## Putative ribosome associated protein (CTHT_0006310), Chaetomium thermophilum

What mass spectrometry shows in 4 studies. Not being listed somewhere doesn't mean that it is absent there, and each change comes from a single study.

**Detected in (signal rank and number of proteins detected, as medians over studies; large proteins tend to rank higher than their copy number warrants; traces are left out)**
- cultured cells: #490 of 5000 (1 study)
- mycelium: #660 of 3700 (1 study)

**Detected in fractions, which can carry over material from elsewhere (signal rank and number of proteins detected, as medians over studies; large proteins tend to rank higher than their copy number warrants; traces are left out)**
- cultured cells, high-molecular-weight SEC fractions: #340 of 3000 (1 study)

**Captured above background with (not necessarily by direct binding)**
- ribosome-pellet fraction of anti-FLAG pull-downs from Chaetomium thermophilum membranes | SND3-TwinStrep/CCDC47-FLAG pull-down vs wild-type control pull-down, both in the ribosome-pellet fraction | 2.5× (n=4)